XP_005673018.1 14-3-3 protein beta/alpha, Sus scrofa

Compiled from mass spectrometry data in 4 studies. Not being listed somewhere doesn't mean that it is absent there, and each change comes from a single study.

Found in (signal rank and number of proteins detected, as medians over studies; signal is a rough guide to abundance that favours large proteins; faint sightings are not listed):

  muscle satellite cells [no. 36 of 2700 (1 study)]
  maxillary alveolar bone [no. 180 of 430 (1 study)]
  skeletal muscle [no. 370 of 1800 (2 studies, 250 to 480)]
  heart [no. 360 of 1300 (2 studies, 310 to 410)]
  mandibular alveolar bone [no. 220 of 400 (1 study)]
  skeletal muscle (upper arm) [no. 460 of 1600 (1 study)]
  skeletal muscle (thigh) [no. 500 of 1700 (1 study)]
  biceps femoris muscle [no. 480 of 910 (1 study)]